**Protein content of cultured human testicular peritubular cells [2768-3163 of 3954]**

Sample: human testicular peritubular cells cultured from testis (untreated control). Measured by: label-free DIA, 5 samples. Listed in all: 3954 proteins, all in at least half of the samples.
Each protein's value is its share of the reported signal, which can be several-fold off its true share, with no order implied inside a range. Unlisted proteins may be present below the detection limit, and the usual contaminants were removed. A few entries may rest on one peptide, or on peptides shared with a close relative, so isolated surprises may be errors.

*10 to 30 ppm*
- AACS
- AARS2
- ABCA8
- ACAD8
- ACE
- ACSS3
- ADGRG1
- AFAP1
- AIDA
- AKT1
- ALDH1L1
- AMDHD2
- ANKRD17/ANKHD1
- ANXA3
- AP1S1/AP1S2/AP1S3
- APLP2
- APOE
- ARAP1
- ARIH1
- ARL2
- ASCC2
- ASCC3
- ASS1
- ATL1
- ATP5MJ
- ATP6V0A2
- ATP6V1D
- ATP8B1/ATP10A
- ATRN
- ATXN2
- BPGM
- BRK1
- BRPF3
- BTN3A2/BTN3A3/BTN3A1
- C11orf98
- C1GALT1
- CARM1
- CASP6
- CCDC43
- CCDC6
- CCDC93
- CCPG1
- CDC42EP4
- CDC73
- CDKN1A
- CDKN2AIP
- CDS2
- CFH
- CHCHD6
- CHD1L
- CHD4/CHD5
- CIAO1
- CLIC2
- CLPTM1L
- CMC2
- COA3
- COA6
- COG4
- COL8A1
- COMMD10
- COMMD2
- COX11
- COX7A1
- CPD
- CPE
- CPM
- CRABP2
- CRELD1
- CRYZL1
- CSNK1A1
- CSTF1
- CSTF3
- CUL2
- CUL4A
- CYP20A1
- CYP51A1
- DCAF6
- DCAF8
- DCUN1D3
- DDX18
- DDX39A
- DDX50
- DDX56
- DHRS7B
- DLGAP4
- DNAAF10
- DNAJC1
- DNAJC2
- DNMBP
- DTX3L
- DUSP3
- DYNLT3
- EARS2
- EFL1
- EIF2B1
- EIF2B5
- EML2
- ENDOG
- ENTPD1
- EOGT
- EPG5
- EPS15
- ERGIC2
- ESX1/SHOX/PRRX2/…
- EXOC5
- F2R
- FAM168A
- FBLN1
- FDFT1
- FILIP1L
- FKBP15
- FN3KRP
- FNBP1
- FOCAD
- FTO
- FXN
- FYTTD1
- GABARAPL2
- GAMT
- GAR1
- GATAD2B
- GJA1
- GLT8D1
- GLYR1
- GOLGA1
- GOLGA2
- GOLM2
- GOLT1B
- GOSR2
- GTF2A2
- HEATR1
- HECTD3
- HMGN1
- HNRNPLL
- HS2ST1
- HSBP1
- HSPB7
- HSPG2
- HYCC1
- HYI
- IFIT3
- IPO4
- IRGQ
- ITPR1
- JAK1
- JUNB
- KCNMA1
- KIAA2013
- KIFBP
- KRAS/HRAS
- KRR1
- KRTCAP2
- LAMA2
- LAS1L
- LDLR
- LHPP
- LMF1
- LRP10
- LSM12
- LSM4
- LZIC
- MAP2K3
- MAPKAPK5
- MCM7
- MEMO1
- MFSD10
- MGAT1
- MGLL
- MGST2
- Mgu
- MICOS13
- MINK1/MAP4K4/TNIK
- MMAB
- MMGT1
- MMS19
- MRE11
- MRPL11
- MRPL19
- MRPL22
- MRPL34
- MRPL45
- MRPL49
- MRPS2
- MRPS35
- MRPS5
- MRPS6
- MTG1
- MYO6
- MYO9B
- NBR1
- NCOA7
- NDRG3
- NDUFAB1
- NDUFB1
- NDUFB7
- NELFB
- NEMF
- NF1
- NFIX
- NHLRC3
- NOP16
- NOSIP
- NOTCH2
- NR3C1
- NRP1
- NT5DC2
- NTPCR
- NUBP2
- NUDT2
- NUDT3
- NUP214
- NUP58
- NUP88
- OGFR
- OGT
- OR1M1
- OSBPL3
- OTUD4
- OXA1L
- PAF1
- PARP9
- PAXX
- PCCB
- PDCL3
- PDE12
- PDP1
- PDPR
- PGGT1B
- PGM5
- PI4KA
- PIGU
- PIN4
- PIP4P2
- PLA2G15
- PLAT
- PLCG1
- PLCL2
- PLPP1
- PLRG1
- PLSCR4
- POLR2A
- POLR2B
- POLR2I
- POLR2L
- PPFIA1
- PPIC
- PPIH
- PPOX
- PPP1R21
- PPP4R3A/PPP4R3B
- PPP6C
- PQBP1
- PREPL
- PROCR
- PRPF4
- PRR15
- PSMD10
- PTPN9
- PUM3
- PUS1
- QSOX2
- RAB3IL1
- RABEP2
- RABEPK
- RABGAP1
- RABGGTA
- RABL6
- RAD21
- RAD23A
- RANBP3
- RASA1
- RBFOX2
- RBM22
- RBMS3
- RHBDD2
- RNF14
- RNF170
- RNMT
- ROR1
- RPA3
- RPL7L1
- RPP25
- RPP40
- RPS6KA1/RPS6KA3/RPS6KA6
- RRP1
- RRP1B
- RTF1
- RWDD1
- S1PR2
- SAMD9
- SARS2
- SASH1
- SCO2
- SCOC
- SELENOH
- SETD3
- SGTB
- SLAIN2
- SLC15A4
- SLC17A5
- SLC25A10
- SLC25A12
- SLC27A1
- SLC39A1
- SLC49A4
- SLC67A1
- SLFN5
- SLTM
- SMAD2
- SMC3
- SMIM20
- SNW1
- SPECC1L
- SPG21
- SQLE
- SRPK1/SRPK2/SRPK3
- SRR
- SRXN1
- STAMBP
- STK10
- STRN3
- STUB1
- STX18
- STX19
- STXBP1
- STXBP2
- SYAP1
- SYMPK
- SYNJ2
- SYNJ2BP
- TAP2
- TBC1D10B
- TBC1D13
- TBC1D5
- TBCEL
- TBL1Y/TBL1X/TBL1XR1
- TBRG4
- TCERG1
- TGFBR2
- THOC6
- TIMM9
- TJP2
- TMEM104
- TMEM123
- TMEM126B
- TMEM184C
- TMEM256
- TMEM59
- TMEM97
- TMX2
- TNPO3
- TNS2
- TOM1L2
- TOP2B
- TOR1B
- TP53RK
- TRADD
- TSC22D1
- TSPAN13
- TUBAL3
- TUSC3
- TYMP
- U2SURP
- UAP1L1
- UBA7
- UBE2D1/UBE2D4
- UBE3C
- UBE4A
- UBXN7
- UMPS
- UQCC2
- USE1
- USP10
- UTP14A
- VIPAS39
- VPS16
- VPS26C
- VPS41
- VPS45
- WASH3P/WASH2P/WASHC1
- WASH6P
- WASHC5
- WASL
- WDR12
- WDR26
- WDR5
- WFS1
- YIF1A
- YTHDF2
- ZC3H18
- ZDHHC3
- ZFP36L1
- ZNF330
- ZNF638
- ZNF706
- ZW10